== Homo sapiens TMEM131L (Transmembrane protein 131-like) [A2VDJ0] ==

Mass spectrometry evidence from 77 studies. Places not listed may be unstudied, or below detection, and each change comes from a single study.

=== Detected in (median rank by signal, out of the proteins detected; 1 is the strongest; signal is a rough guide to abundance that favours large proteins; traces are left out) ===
- OCI-Ly1 cells | rank 1300 of 7900 (1 study)
- MO3.13 cells | rank 690 of 1700 (1 study)
- SiHa cells | rank 660 of 1400 (1 study)
- iPSC-derived neural stem cells (Homo sapiens with Zika virus) | rank 700 of 1500 (1 study)
- C-33 A cells | rank 720 of 1400 (1 study)
- BT-20 cells | rank 1800 of 8100 (1 study)
- Burkitt lymphoma tumor | rank 1500 of 4900 (1 study)
- trophectoderm-like cells | rank 2100 of 8600 (1 study)
- testis | rank 1100 of 2000 (1 study)
- sputum | rank 1300 of 1800 (1 study)
- CD4+ T cells | rank 2800 of 7700 (1 study)
- MOLT-4 cells | rank 2500 of 5000 (1 study)
- D283 Med cells | rank 4300 of 9600 (1 study)
- vertebra bone marrow | rank 3200 of 5400 (1 study)
- NALM-6 cells | rank 4100 of 8100 (1 study)
- pelvis bone marrow | rank 3600 of 5500 (1 study)
- HEK293T cells | rank 3800 of 6300 (3 studies, 2900 to 6600)
- skull | rank 3500 of 5100 (1 study)
- JJN-3 cells | rank 4400 of 8400 (1 study)
- neural progenitor cells | rank 4200 of 7500 (2 studies, 3200 to 5300)
- RC-K8 cells | rank 4400 of 7800 (1 study)
- Flp-In T-REx 293 cells | rank 4600 of 8300 (1 study)
- HAP1 cells | rank 4200 of 7100 (2 studies, 4100 to 4400)
- HEK293 cells | rank 4600 of 8400 (2 studies, 3000 to 6300)
- T-ALL cells | rank 4400 of 7500 (1 study)
- HCT116 cells | rank 4900 of 9000 (2 studies, 3700 to 6100)
- HT-29 cells | rank 4500 of 7500 (1 study)
- U2OS cells | rank 4900 of 8300 (2 studies, 3800 to 6000)
- KBM-7 cells | rank 4700 of 7500 (1 study)
- embryonic stem cells | rank 4500 of 6900 (1 study)
- K562 cells | rank 5000 of 8200 (2 studies, 4600 to 5400)
- induced pluripotent stem cells | rank 4900 of 7700 (6 studies, 3200 to 5300)
- embryoid bodies | rank 4700 of 7200 (1 study)
- mesenchymal stem cells | rank 4700 of 6800 (1 study)
- Huh7 cells | rank 5800 of 10000 (2 studies, 5100 to 6600)
- SUM159PT cells | rank 5000 of 7200 (1 study)
- MDA-MB-468 cells | rank 6500 of 11000 (1 study)
- LS180 cells | rank 6700 of 11000 (1 study)
- lentoid bodies | rank 6100 of 8700 (1 study)
- SK-MEL-28 cells | rank 6900 of 11000 (1 study)
- 1321N1 cells | rank 7300 of 11000 (1 study)

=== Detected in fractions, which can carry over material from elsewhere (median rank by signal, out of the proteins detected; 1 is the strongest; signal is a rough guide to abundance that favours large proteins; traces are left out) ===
- HEK293T cells, REEP5-positive ER membrane vesicles | rank 340 of 3700 (1 study)
- HEK293T cells, SEC61b-positive ER membrane vesicles | rank 320 of 1700 (1 study)
- HEK293T cells, microsomes | rank 1800 of 6400 (1 study)

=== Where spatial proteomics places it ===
- nuclear outer membrane-endoplasmic reticulum membrane network | HEK293 cells
- endoplasmic reticulum | HEK293 cells

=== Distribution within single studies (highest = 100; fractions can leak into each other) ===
- bone cancer cell lines 100, soft tissue cancer cell lines 82, haematopoietic and lymphoid cancer cell lines 78, upper aerodigestive tract cancer cell lines 73, down to kidney cancer cell lines 33
- HCC1569 cells 100, HCC1937 cells 71, HCC70 cells 64, HCC1187 cells 64, down to SK-BR-3 cells 43
- BT-20 cells 100, HCC38 cells 75, MDA-MB-157 cells 58, HCC1143 cells 51, down to SUM149PT cells 41
- HCC2157 cells 100, HCC1599 cells 82, BT-549 cells 70, HCC1937 cells 70, down to MDA-MB-468 cells 43
- COG-LL-402h cells 100, KARPAS-45 cells 95, MN-60 cells 82, 697 cells 78, down to TMD5 cells 18
- fractions of HEK293T cells: REEP5-positive ER membrane vesicles 100, microsomes 15, whole 6
- fractions of HEK293T cells: SEC61b-positive ER membrane vesicles 100, microsomes 22, whole 10

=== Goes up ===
- primary B cells isolated from human peripheral blood and cultured | EBV infection (2 days) vs uninfected | 2.8x (n=3)
- primary B cells isolated from human peripheral blood and cultured | EBV infection (4 days) vs uninfected | 2.4x (n=3)
- primary B cells isolated from human peripheral blood and cultured | EBV infection (7 days) vs uninfected | 2.4x (n=3)
- primary B cells isolated from human peripheral blood and cultured | EBV infection (14 days) vs uninfected | 2.4x (n=3)
- primary B cells isolated from human peripheral blood and cultured | EBV infection (28 days) vs uninfected | 2.3x (n=3)
- human HCT116 colorectal cancer cells | BRG1 knockout after 8 months vs early time point | 2.1x (n=2)
- human Ff-I01 iPSCs differentiated into hepatocyte-like cells in 2D culture | day 7 of differentiation vs day 0 iPSCs | 1.9x (n=3)
- human Ff-I01 iPSCs differentiated into hepatocyte-like cells in 2D culture | day 11 of differentiation vs day 0 iPSCs | 1.6x (n=3)
- human LX2 hepatic stellate cells | 25% cell-free amniotic fluid vs none, both with TGFb | 1.8x (n=3)
- in vitro differentiated human SGBS adipocytes | 10 µM TBBPS vs DMSO (4 days) | 1.6x (n=4)
- in vitro differentiated human SGBS adipocytes | rosiglitazone vs DMSO (8 days) | 1.7x (n=3)
- in vitro differentiated human SGBS adipocytes | 10 µM TBBPS vs DMSO (8 days) | 1.5x (n=4)
- formalin-fixed paraffin-embedded testis biopsies from men with azoospermia | hypospermatogenesis vs obstructive azoospermia with normal spermatogenesis | 1.7x (n=9)
- formalin-fixed paraffin-embedded testis biopsies from men with azoospermia | Sertoli cell only syndrome vs obstructive azoospermia with normal spermatogenesis | 2.5x (n=9)

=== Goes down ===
- human Calu-3 cells | SARS-CoV-2 infection (24 h) vs mock | 1.4x (n=3)
- cultured human cells | covalent PIN1 inhibitor CL41 vs DMSO | 1.5x (n=2)
- cultured human cells | covalent PIN1 inhibitor CL71 vs DMSO | 1.4x (n=2)
- embryoid bodies differentiated from human hi12 iPSCs vs human hi12 induced pluripotent stem cells | embryoid bodies vs iPSCs | 1.7x (n=3)
- embryoid bodies differentiated from human H9 embryonic stem cells vs human H9 embryonic stem cells | embryoid body differentiation vs undifferentiated stem cells | 1.5x (n=3)
- embryoid bodies differentiated from human HS980 embryonic stem cells vs human HS980 embryonic stem cells | embryoid body differentiation vs undifferentiated stem cells | 1.4x (n=3)
- human HCT-116 colon cancer cells | CB039 (24 h) vs DMSO | 3.2x (n=4)
- human HCT-116 colon cancer cells | CB093 (24 h) vs DMSO | 1.6x (n=4)
- human HCT116 cells with auxin-inducible degron-tagged UPF1 | auxin-induced UPF1 depletion (15 h) vs DMSO | 1.6x (n=5)
- human HCT116 cells with auxin-inducible degron-tagged UPF1 | auxin-induced UPF1 depletion (18 h) vs DMSO | 1.7x (n=5)
- human HCT116 cells with auxin-inducible degron-tagged UPF1 | auxin-induced UPF1 depletion (24 h) vs DMSO | 1.6x (n=4)
- human HEK293 wild-type cells | hypoxia (1% O2, 1 week) vs normoxia (21% O2) | 2.5x (n=3)
- human HEK cells with inducible His-tagged SPG7 | doxycycline-induced SPG7 E409Q vs uninduced (DMSO) | 1.6x (n=5)
- human HFFF-TERT fibroblasts | vaccinia virus 8 h vs 18 h mock | 1.7x (n=3)
- human HFFF-TERT fibroblasts | vaccinia virus 12 h vs 18 h mock | 2x (n=3)
- human HFFF-TERT fibroblasts | vaccinia virus 18 h vs 18 h mock | 2.3x (n=3)
- human HL-60 acute myeloid leukemia cells | venetoclax-azacitidine resistant subline vs parental | quantified only in parental (n=4)
- human HT29 colorectal cancer cells | PHD2 and GSTP1 double knockout vs control | 1.6x (n=3)
- proliferative early-passage human IMR90 lung fibroblasts | DMAG-17 (3 days) vs untreated | 1.9x (n=3)
- proliferative early-passage human IMR90 lung fibroblasts | hydrogen peroxide (2 h, lysed 24 h later) vs untreated | 1.6x (n=3)
- human IMR90 lung fibroblasts | replicative senescence vs proliferative cells | 1.7x (n=4)
- induced hepatocytes differentiated from human iPSCs in culture vs human induced pluripotent stem cells | induced hepatocytes vs iPSCs, both control | 2x (n=5)
- H9 human embryonic stem cells differentiating into induced neurons by NGN2 induction | day 1 vs day 0 of neuronal differentiation | 1.4x (n=2)
- H9 human embryonic stem cells differentiating into induced neurons by NGN2 induction | day 2 vs day 0 of neuronal differentiation | 1.8x (n=2)
- H9 human embryonic stem cells differentiating into induced neurons by NGN2 induction | day 4 vs day 0 of neuronal differentiation | 2.3x (n=2)
- H9 human embryonic stem cells differentiating into induced neurons by NGN2 induction | day 6 vs day 0 of neuronal differentiation | 2.4x (n=2); this study has 3 more such comparisons
- human iPSC-derived cells carrying doxycycline-inducible NGN2, cultured feeder-free | day 7 of neuronal induction vs undifferentiated iPSCs | 4.4x (n=3)
- human iPSC-derived cells carrying doxycycline-inducible NGN2, cultured feeder-free | day 14 of neuronal induction vs undifferentiated iPSCs | 4.5x (n=3)
- human iPSC-derived endothelial cells vs human induced pluripotent stem cells | iPSC-derived endothelial cells (day 21) vs undifferentiated iPSCs | 5.4x (n=3)
- human induced pluripotent stem cells differentiated into keratinocytes in culture | day 17 of differentiation vs day 0 | quantified only in Day 0 (n=5)
- human KOLF2.1J iPSCs differentiated into neurons in culture | day 3 of neuronal differentiation vs undifferentiated iPSCs | 1.7x (n=5)
- human KOLF2.1J iPSCs differentiated into neurons in culture | day 7 of neuronal differentiation vs undifferentiated iPSCs | 1.5x (n=5)
- human KOLF2.1J iPSCs differentiated into neurons in culture | day 21 of neuronal differentiation vs undifferentiated iPSCs | quantified only in day 0 (n=5)
- human LNCaP cells | compound T (48 h) vs DMSO | 1.6x (n=3)
- human NCI-H1944 lung adenocarcinoma cells | IFN-γ (48 h) vs no IFN-γ, both with PTP4A1 siRNA | 1.5x (n=3)
- human PaTu-8902 pancreatic cancer cells | 5 uM brequinar (7 days) vs DMSO | 1.5x (n=3)
- human SEM B-cell acute lymphoblastic leukemia cells carrying an auxin-inducible degron on CTCF | CTCF degradation by IAA (24 h) vs untreated | 1.4x (n=3)
- human SU-DHL-6 diffuse large B cell lymphoma cells | DOT1L inhibitor plus EZH2 inhibitor vs DMSO | 2.1x (n=4)
- human SW1222 colorectal cancer cells | hypoxia vs normoxia, both at pH 7.4 | 1.8x (n=3)
- human naive pluripotent stem cells differentiated in 2D culture toward trophectoderm | 2% DMSO vs N2B27 medium without DMSO | 1.8x

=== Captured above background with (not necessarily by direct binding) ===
- streptavidin pull-downs of biotinylated proteins from human HEK293 T-REx cells expressing miniTurboID-V5 | PRICKLE3 miniTurboID vs miniTurboID alone | 3.9x (n=5)
- APEX2 proximity-labelling streptavidin pull-downs from human U2OS Flp-In T-REx cells expressing mitochondria-anchored FRB-FIS1 | APEX2-ULK1-K46I vs APEX2 alone, both tethered to mitochondria | 3x (n=3)

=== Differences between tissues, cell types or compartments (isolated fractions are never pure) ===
- human HEK293T cells expressing cleavable epitope-tagged REEP5 | microsomes vs cell lysate | 2.6x higher (n=3)
- human HEK293T cells expressing cleavable epitope-tagged SEC61b | microsomes vs cell lysate | 1.9x higher (n=3)
- Homo sapiens | skull vs pelvis | 2.9x higher (n=15)

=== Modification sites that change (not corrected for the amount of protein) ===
- S1007 phosphorylation (A2VDJ0): human BL-2 Burkitt lymphoma cells | 30 min anti-IgM stimulation vs unstimulated, both with DMSO solvent | 1.3x higher (n=2)
- S1122 phosphorylation (A2VDJ0): human BT-474 cells | 10% serum (10 min) vs untreated | 5x higher (n=4)
- S1212 phosphorylation (A2VDJ0): human BL-2 Burkitt lymphoma cells | 30 min anti-IgM stimulation vs unstimulated, both with DMSO solvent | 2x lower (n=2)
- S1277 phosphorylation (A2VDJ0): human cardiac myocytes (HCM) in culture | 10% serum (10 min) vs untreated | 10x higher (n=4)
- S1314 phosphorylation (A2VDJ0): human BL-2 Burkitt lymphoma cells | 30 min anti-IgM stimulation vs unstimulated, both with DMSO solvent | 1.4x lower (n=2)